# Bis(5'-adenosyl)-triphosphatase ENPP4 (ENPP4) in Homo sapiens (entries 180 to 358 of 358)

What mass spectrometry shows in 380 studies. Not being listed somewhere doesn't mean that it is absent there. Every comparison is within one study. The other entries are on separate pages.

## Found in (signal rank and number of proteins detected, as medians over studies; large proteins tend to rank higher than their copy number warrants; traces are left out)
  Calu-3 cells  no. 4200 of 7400 (2 studies, 3600 to 4800)
  interventricular septum  no. 3600 of 5400 (1 study)
  SU.86.86 cells  no. 4400 of 7900 (1 study)
  HCT116 cells  no. 4100 of 7000 (14 studies, middle half 3100 to 4900)
  gastric cancer cell lines  no. 4300 of 7500 (1 study)
  LP-1 cells  no. 4500 of 8100 (1 study)
  THP-1 macrophages  no. 3700 of 5500 (2 studies, 3700 to 3800)
  ovarian tumor  no. 4400 of 7700 (2 studies, 4000 to 4800)
  stem cell-derived cerebral organoids  no. 3700 of 5600 (1 study)
  dermal fibroblasts  no. 3900 of 5900 (3 studies, 2400 to 4200)
  DU145 cells  no. 4000 of 6200 (2 studies, 3900 to 4100)
  CD8+ CAR-T cells  no. 4100 of 6400 (1 study)
  peripheral blood leukemia cells  no. 3900 of 5600 (3 studies, 3600 to 3900)
  colorectal cancer organoids  no. 4100 of 6300 (2 studies, 4000 to 4100)
  lung endothelial cells  no. 4700 of 8500 (1 study)
  SW480 cells  no. 4400 of 7400 (6 studies, 3300 to 5600)
  renal proximal tubular epithelial cells (Homo sapiens with BK polyomavirus)  no. 4100 of 6400 (1 study)
  telencephalic organoids  no. 4000 of 5900 (1 study)
  MCF7 and T47D cells  no. 4500 of 7400 (1 study)
  renal proximal tubular epithelial cells  no. 4200 of 6400 (1 study)
  induced pluripotent stem cells  no. 4700 of 7800 (4 studies, 2800 to 5300)
  iPSC-derived macrophages  no. 5100 of 9100 (1 study)
  kidney tubular epithelial cells  no. 5100 of 9200 (1 study)
  jejunal mucosa  no. 4300 of 6400 (1 study)
  hepatic stellate cells  no. 4300 of 6400 (1 study)
  SW620 cells  no. 4400 of 6800 (3 studies, 4200 to 4600)
  midbrain organoids  no. 4300 of 6300 (1 study)
  iPSC-derived endothelial cells  no. 4400 of 6700 (1 study)
  MCF-7 cells  no. 4800 of 7800 (5 studies, 3200 to 5700)
  HT-29 cells  no. 5200 of 9100 (3 studies, 3700 to 6100)
  HPAC cells  no. 4300 of 6100 (1 study)
  colon goblet cells  no. 4500 of 6800 (1 study)
  mobilized peripheral blood CD34+ cells  no. 5000 of 8300 (1 study)
  giant cell tumor of bone cells  no. 4600 of 7000 (1 study)
  Mast97 cells  no. 5200 of 8700 (1 study)
  kidney tubulointerstitium  no. 4600 of 6800 (1 study)
  SK-MEL-2 cells  no. 4500 of 6600 (1 study)
  PSN1 cells  no. 5300 of 8900 (1 study)
  Flp-In 293 cells  no. 5000 of 7700 (1 study)
  OCI-Ly1 cells  no. 5100 of 7900 (1 study)
  cultured cancer cells  no. 5200 of 8300 (1 study)
  embryoid bodies  no. 5600 of 9000 (1 study)
  blood outgrowth endothelial cells  no. 5400 of 8300 (1 study)
  RKO cells  no. 5100 of 7400 (1 study)
  iPSC-derived neurons  no. 5300 of 8100 (3 studies, 3300 to 5400)
  iPSC-derived neuronal cells  no. 5300 of 7600 (1 study)
  iPSC-derived dopaminergic neurons  no. 5700 of 8800 (1 study)
  HT-1080 cells  no. 5700 of 8900 (1 study)
  endothelial colony forming cells  no. 5600 of 8300 (1 study)
  D283 Med cells  no. 6200 of 9600 (1 study)

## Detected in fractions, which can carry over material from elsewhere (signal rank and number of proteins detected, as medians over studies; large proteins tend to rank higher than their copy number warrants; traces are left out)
  P493-6 cells, membranes  no. 320 of 2700 (1 study)
  A549 cells, late endosomes (Homo sapiens with Influenza A virus)  no. 680 of 7200 (1 study)
  HEK293T cells, lysosomes  no. 500 of 2700 (1 study)
  LAPC-4 cells, extracellular vesicles  no. 860 of 5600 (1 study)
  HEK293T cells, extracellular vesicles  no. 600 of 2500 (1 study)
  MM.1S cells, cell surface  no. 660 of 2900 (1 study)
  nasal epithelial cells, mucus  no. 800 of 4000 (1 study)
  brain white matter, myelin  no. 860 of 4600 (1 study)
  retinal pigment epithelium, mitochondria-enriched fraction  no. 910 of 4100 (1 study)
  HCT116 cells, membranes  no. 880 of 3800 (1 study)
  ARPE-19 cells, early endosomes  no. 740 of 2600 (1 study)
  AMO-1 cells, cell surface  no. 880 of 3400 (1 study)
  HEK293 cells, mitochondria  no. 1100 of 4900 (2 studies, 640 to 1500)
  A549 cells, early endosomes (Homo sapiens with Influenza A virus)  no. 1400 of 7400 (1 study)
  HEK293F cells, cytoplasm  no. 1600 of 5700 (1 study)

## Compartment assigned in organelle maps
  lysosome (UniProt gives cell membrane)  HEK293 cells, iNeurons
  Golgi apparatus, including endosome and lysosome (UniProt gives cell membrane)  MCF7 cells

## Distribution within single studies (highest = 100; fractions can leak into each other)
  prostate cancer cell lines 100, pancreas cancer cell lines 63, biliary tract cancer cell lines 56, stomach cancer cell lines 54, down to skin cancer cell lines 8
  BT-549 cells 100, HCC70 cells 65, MCF7 cells 48, HCC1937 cells 44, down to SK-BR-3 cells 26
  HCC1143 cells 100, SUM149PT cells 40, CAL-51 cells 35, MCF7 cells 34, down to BT-20 cells 11
  Kupffer cells 100, hepatic stellate cells 7, hepatocytes 4
  COG-LL-355h cells 100, CCRF-SB cells 99, MN-60 cells 84, PEER cells 70, down to Kasumi-10 cells 11
  COR-L24 cells 100, TT cells 41, KYSE-270 cells 16, SU.86.86 cells 13
  induced pluripotent stem cells 100, iPSC-derived endothelial cells 24
  Jurkat cells 100, HEK293T cells 49, SK-N-AS cells 30, CAL-33 cells 27
  SK-MEL-2 cells 100, Jurkat cells 83, LPS141 cells 65, MCF7 cells 55, down to SK-MEL-147 cells 21
  Panc 10.05 cells 100, SW1990 cells 48, HPAC cells 25, PANC-1 cells 15, down to AsPC-1 cells 5
  fractions of HEK293T cells: REEP5-positive ER membrane vesicles 100, microsomes 67, whole 22

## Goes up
  human 1BR3-hTERT immortalized fibroblasts | 6 Gy irradiation (48 h) vs untreated, in PBRM1 knockout cells | 1.4-fold (n=2)
  human A549 lung adenocarcinoma cells | bleomycin (60 ug/mL, 72 h) vs DMSO control | 1.6-fold (n=5)
  chronically stimulated human primary CD8+ T cells expanded in culture | TWS119 (7 µmol/L) vs DMSO | 1.5-fold (n=3)
  10-week cortical organoids differentiated from human induced pluripotent stem cells vs human induced pluripotent stem cells (UCLiOO017-A-1 line) | cortical organoids (IDMA medium) vs undifferentiated iPSCs | 2.6-fold (n=3)
  10-week cortical organoids differentiated from human induced pluripotent stem cells vs human induced pluripotent stem cells (UCLiOO017-A-1 line) | cortical organoids (BrainPhys medium) vs undifferentiated iPSCs | 2.1-fold (n=3)
  cultured human cells | STM METTL3 inhibitor vs DMSO | 1.5-fold (n=4)
  human neural stem cells differentiated in culture for 14 days vs human neural stem cells in culture | 14 days of differentiation (PBS) vs undifferentiated | 2.7-fold (n=3)
  embryoid bodies differentiated from human hi12 iPSCs vs human hi12 induced pluripotent stem cells | embryoid bodies vs iPSCs | 1.7-fold (n=3)
  embryoid bodies differentiated from human H9 embryonic stem cells vs human H9 embryonic stem cells | embryoid body differentiation vs undifferentiated stem cells | 1.5-fold (n=3)
  microdissected parenchymal regions of pancreas from pancreatic ductal adenocarcinoma patients | neoplastic parenchyma vs histologically healthy acinar parenchyma | 1.5-fold (n=9)
  human HCC827 lung adenocarcinoma cells | gefitinib-resistant HCC827/GR vs parental HCC827 | 3.5-fold (n=3)
  human HEK293 cells | MRPS27 knockout vs wild type | 2.4-fold (n=4)
  human HEK293 cells | ATP5F1B knockout vs wild type | 1.9-fold (n=3)
  human HEK293 cells | SDHA knockout vs control | 1.6-fold (n=3)
  human HEK293T cells | chronic heat stress 39 °C for 4 days vs 37 °C, wild type | 1.8-fold (n=3)
  human HEK293T cells | chronic heat stress 39 °C for 4 days vs 37 °C, Hsp90α knockout | 1.9-fold (n=3)
  human HEK293T cells | chronic heat stress 39 °C for 4 days vs 37 °C, Hsp90β knockout | 1.8-fold (n=3)
  extracellular vesicles from human HEK-293T cells | TSPAN3 overexpression vs CD63 overexpression | 1.8-fold (n=3)
  CD34-positive hematopoietic stem cells from mobilized peripheral blood of healthy donors, expanded in vitro | 14 days on 3D PDMS scaffolds vs day 0 | 2-fold (n=4)
  human Hep3B hepatoma cells with endogenous PNPLA3 (HiBiT-tagged) | PNPLA3-I148M vs wild-type PNPLA3 | 1.3-fold (n=8)
  human Hep3B hepatoma cells with endogenous PNPLA3 (HiBiT-tagged) | PNPLA3-I148M vs wild-type PNPLA3, both treated with oleic acid for 16 h | 1.4-fold (n=8)
  human HMC3 microglial cells | Torin2 (24 h) vs DMSO | 1.7-fold (n=3)
  human HT29 colorectal cancer cells | PHD2 and GSTP1 double knockout vs control | 2.5-fold (n=3)
  induced hepatocytes differentiated from human iPSCs in culture vs human induced pluripotent stem cells | induced hepatocytes vs iPSCs, both control | 2.9-fold (n=5)
  human iPSC-derived cells carrying doxycycline-inducible NGN2, cultured feeder-free | day 7 of neuronal induction vs undifferentiated iPSCs | 3.1-fold (n=3)
  human iPSC-derived cells carrying doxycycline-inducible NGN2, cultured feeder-free | day 14 of neuronal induction vs undifferentiated iPSCs | 3.4-fold (n=3)
  human induced pluripotent stem cells differentiated into keratinocytes in culture | day 17 of differentiation vs day 0 | 1.8-fold (n=5)
  human KOLF2.1J iPSCs differentiated into neurons in culture | day 10 of neuronal differentiation vs undifferentiated iPSCs | 2.5-fold (n=5)
  human KOLF2.1J iPSCs differentiated into neurons in culture | day 14 of neuronal differentiation vs undifferentiated iPSCs | 1.7-fold (n=5)
  human KOLF2.1J iPSCs differentiated into neurons in culture | day 21 of neuronal differentiation vs undifferentiated iPSCs | 2.1-fold (n=5)
  human KOLF2.1J iPSCs differentiated into neurons in culture | day 28 of neuronal differentiation vs undifferentiated iPSCs | 2.1-fold (n=5)
  human Ff-I01 iPSCs differentiated into hepatocyte-like cells in 2D culture | day 4 of differentiation vs day 0 iPSCs | 1.6-fold (n=2)
  human Ff-I01 iPSCs differentiated into hepatocyte-like cells in 2D culture | day 7 of differentiation vs day 0 iPSCs | 3.4-fold (n=3)
  human Ff-I01 iPSCs differentiated into hepatocyte-like cells in 2D culture | day 9 of differentiation vs day 0 iPSCs | 3.9-fold (n=3)
  human Ff-I01 iPSCs differentiated into hepatocyte-like cells in 2D culture | day 11 of differentiation vs day 0 iPSCs | 4.9-fold (n=3); this study has 3 more such comparisons
  immortalized human KM155C25 skeletal muscle satellite cells | differentiation day 1 (24 h) vs proliferating myoblasts (day -1) | 1.3-fold (n=3)
  immortalized human KM155C25 skeletal muscle satellite cells | differentiation day 3 (72 h) vs proliferating myoblasts (day -1) | 1.6-fold (n=3)
  immortalized human KM155C25 skeletal muscle satellite cells | differentiation day 4 (96 h) vs proliferating myoblasts (day -1) | 1.9-fold (n=3)
  formalin-fixed paraffin-embedded liver tissue from patients with hepatocellular carcinoma | lymphocyte-rich hepatocellular carcinoma vs adjacent normal tissue | 1.8-fold (n=13)
  immune cell-depleted cell pellets (tumor, hepatocyte and stromal cells) from liver tissue of patients with hepatocellular carcinoma | hepatocellular carcinoma tumor vs adjacent non-tumorous liver | 1.6-fold (n=29)
  human LNCaP prostate cancer cells vs human RWPE-1 benign prostate epithelial cells | LNCaP prostate cancer cells vs benign RWPE-1 cells, both in MEM | 1.6-fold (n=3)
  human LNCaP cells grown in charcoal-stripped serum medium | 10 nM R1881 vs ethanol vehicle | 1.6-fold (n=3)
  human MCF-7 breast cancer cells | 3T3-L1A-derived extracellular vesicles (2 µg/ml, 48 h) vs untreated | 1.5-fold (n=9)
  human MCF7 breast cancer cells | tamoxifen-resistant (TAMR) cells with 4-hydroxytamoxifen vs parental cells in normal medium | 1.6-fold (n=3)
  human MM.1S multiple myeloma cells | E14 (1 µM, 18 h) vs DMSO | 1.5-fold (n=4)
  in vitro polarized macrophages derived from blood monocytes of healthy donors | M1 polarization (LPS + IFN-gamma) vs M2 polarization (IL-4 + IL-13) | 2.5-fold (n=3)
  primary human myotubes differentiated in culture from skeletal muscle myoblasts in serum-free medium | IGF1 supplementation vs none, day 7 of differentiation | 3.4-fold (n=4)
  primary human myotubes differentiated in culture from skeletal muscle myoblasts in serum-free medium | IGF1 supplementation vs none, day 8 of differentiation | 2.2-fold (n=4)
  primary human myotubes differentiated in culture from skeletal muscle myoblasts in serum-free medium | IGF1 supplementation vs none, day 9 of differentiation | 2.2-fold (n=4)
  primary human myotubes differentiated in culture from skeletal muscle myoblasts in serum-free medium | IGF1 supplementation vs none, day 10 of differentiation | 3-fold (n=4)
  primary human myotubes differentiated in culture from skeletal muscle myoblasts in serum-free medium | day 10 vs day 1 of differentiation, with IGF1 | 6-fold (n=4)
  human PANC-1 pancreatic cancer cells | RMC-7977 (168 h) vs DMSO | 4.4-fold (n=3)
  human PaTu-8902 pancreatic cancer cells | 500 nM brequinar (7 days) vs DMSO | 1.8-fold (n=3)
  human PaTu-8902 pancreatic cancer cells | 5 uM brequinar (7 days) vs DMSO | 1.5-fold (n=3)
  human PC3 prostate cancer cells vs human RWPE-1 benign prostate epithelial cells | PC3 prostate cancer cells vs benign RWPE-1 cells, both in MEM | 1.6-fold (n=3)
  orthotopic tumours from human LNCaP prostate cancer cells grown in the prostate of male nude mice | castration-resistant LNCaP-AI vs hormone-naive LNCaP tumours | 3.5-fold (n=3)
  human ReNcell neural stem cells differentiated into neurons | day 8 vs day 0 of neuronal induction, 2D culture | 1.8-fold (n=2)
  human ReNcell neural stem cells differentiated into neurons | day 18 vs day 0 of neuronal induction, 2D culture | 2.9-fold (n=2)
  in vitro differentiated human SGBS adipocytes | 10 µM TBBPA vs DMSO (8 days) | 2.7-fold (n=4)
  human SH-SY5Y neuroblastoma cells | differentiation for 10 days vs undifferentiated, wild type | quantified only in WT differentiated 10 (n=3)
  PMA-differentiated human THP-1 macrophages vs human THP-1 cells | PMA-differentiated M0 macrophages vs undifferentiated THP-1 monocytes | quantified only in M0 (n=3)
  human U251 glioblastoma cells under continuous temozolomide treatment | temozolomide for 10 days vs untreated | 1.6-fold (n=5)
  human U-2 OS osteosarcoma cells | CPSF6 knockdown vs non-silencing control, both at 37 °C | 1.7-fold (n=4)
  human U-2 OS osteosarcoma cells | CPSF6 knockdown vs non-silencing control, both at 39 °C | 1.7-fold (n=4)
  urine of people in living kidney transplantation | recipients 4 weeks after transplantation vs donors before transplantation | 1.8-fold (n=23)
  tissue-engineered human veins | reconditioning with whole blood vs decellularized | 2.5-fold (n=15)
  human WaGa Merkel cell carcinoma cells | TA shRNA knockdown vs no knockdown, both with doxycycline for 9 days | 2.1-fold (n=3)
  human WaGa Merkel cell carcinoma cells | TA shRNA knockdown vs wild type (10 days) | 1.7-fold (n=3)

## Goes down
  human Calu-3 cells | SARS-CoV-2 infection (24 h) vs mock | 1.3-fold (n=3)
  brain microvessels isolated from post-mortem human cortex | development group (neonates and infants) vs children and adults | 5.1-fold (n=10)
  human HCT116 colon cancer cells | 40 µM berberine vs DMSO control | quantified only in control (n=3, technical repeats)
  extracellular vesicles from human HEK-293T cells | TSPAN2 overexpression vs CD63 overexpression | 3.2-fold (n=3)
  lysosomes purified from human HEK293T cells | LYSET knockout vs wild type | 1.9-fold (n=3)
  human iPSC-derived endothelial cells vs human induced pluripotent stem cells | iPSC-derived endothelial cells (day 21) vs undifferentiated iPSCs | 2.7-fold (n=3)
  human induced pluripotent stem cells differentiated into keratinocytes in culture | passage 0 vs day 17 of differentiation | quantified only in Day 17 (n=5)
  early-stage non-small cell lung cancer tumours | squamous cell carcinoma vs adenocarcinoma | 1.5-fold (n=32)
  human MKL-1 Merkel cell carcinoma cells | TA shRNA knockdown vs wild type (10 days) | 2-fold (n=3)
  human PC-3 prostate cancer cells | long-term zinc treatment vs untreated | 1.6-fold (n=3)
  laser-microdissected cells from formalin-fixed prostate tissue of a patient with signet ring cell carcinoma | signet ring carcinoma cells vs non-cancerous epithelial cells | 1.7-fold (n=3)
  human induced pluripotent stem cell-derived retinal pigment epithelium monolayers | 48 h after enzymatic dissociation vs undissociated monolayer | 1.6-fold (n=3)
  human RWPE-1 benign prostate epithelial cells | KSFM vs MEM culture medium in RWPE-1 cells | 1.9-fold (n=3)
  human U-2 OS osteosarcoma cells | 32 °C vs 37 °C in CPSF6 knockdown cells | 1.9-fold (n=4)

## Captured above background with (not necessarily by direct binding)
  anti-HA Lyso-IP from human ARPE19 cells | TMEM192-HA Lyso-IP of wild type cells vs cells without HA tag | 3.4-fold (n=4)
  lysosome immunoprecipitates (LysoIP, HA-tagged) from patient-derived glioblastoma stem-like cells vs FLAG-tag control immunoprecipitates from patient-derived glioblastoma stem-like cells | HA lysosome IP vs FLAG control IP, both DMSO-treated | quantified only in HA DMSO (n=4)
  lysosome immunoprecipitations from human 293T cells expressing tagged TMEM192 | TMEM192-3xHA vs TMEM192-2xFLAG IP, in parental cells | quantified only in PAR HA LysoIP (n=4)
  lysosome immunoprecipitations from human 293T cells expressing tagged TMEM192 | TMEM192-3xHA vs TMEM192-2xFLAG IP, in TECPR2 mutant cells | quantified only in MUT HA LysoIP (n=4)
  streptavidin pull-downs of newly synthesized extracellular matrix proteins from human NCI-H358 lung carcinoma cells grown in decellularized rat lung scaffolds | Ac4GalNAz-labelled pull-down vs vehicle (DMSO) pull-down | quantified only in scaffold Ac4GalNAz (n=3)
  streptavidin pull-downs of newly synthesized extracellular matrix proteins from human NCI-H358 lung carcinoma cell tumoroids | Ac4GalNAz-labelled pull-down vs vehicle (DMSO) pull-down | quantified only in tumoroid Ac4GalNAz (n=4)

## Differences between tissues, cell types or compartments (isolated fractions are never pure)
  Homo sapiens A549 cells | late vs early endosomes, infected without amphotericin B | 2.6-fold higher (n=3)
  extracellular vesicles isolated by density gradient from postmortem brain tissue of individuals with Alzheimer's disease | density fraction 4 (endo-lysosomal-enriched EVs) vs fraction 1 (plasma membrane-enriched EVs) | 1.8-fold higher (n=8)
  extracellular vesicles isolated by density gradient from postmortem brain tissue of individuals with Alzheimer's disease | density fraction 7 (mitochondria-enriched EVs) vs fraction 4 (endo-lysosomal-enriched EVs) | 1.9-fold lower (n=8)
  Homo sapiens CD4+ T cells | membrane/organelle fraction vs cytosol, resting cells | 2.3-fold higher (n=3)
  laser-microdissected epithelial cells from human fallopian tube lesions and high-grade serous carcinoma | FOXJ1-positive vs FOXJ1-negative epithelium | 1.9-fold higher (n=25)
  Homo sapiens HEK293F cells | nuclear fraction vs cytoplasmic fraction | quantified only in cytoplasm input (n=4)
  human HEK293T cells expressing cleavable epitope-tagged REEP5 | microsomes vs cell lysate | 3-fold higher (n=3)
  Homo sapiens | low-density vs normal-density neutrophils, both from G-CSF-treated donors | 3.4-fold lower (n=6)
  extracellular vesicles from human MDA-MB-231 breast cancer cells | MoVes vs small EVs | 1.7-fold higher (n=3)
  Homo sapiens | islets vs exocrine tissue, non-pregnant | 2.1-fold higher (n=6)
  Homo sapiens | PC3 vs 22RV1 cells, both vehicle controls in full medium | 2.1-fold lower (n=2)
  Homo sapiens | skull vs pelvis | 1.8-fold lower (n=15)
  Homo sapiens | whole adipose tissue vs stromal vascular fraction | 1.7-fold lower (n=7)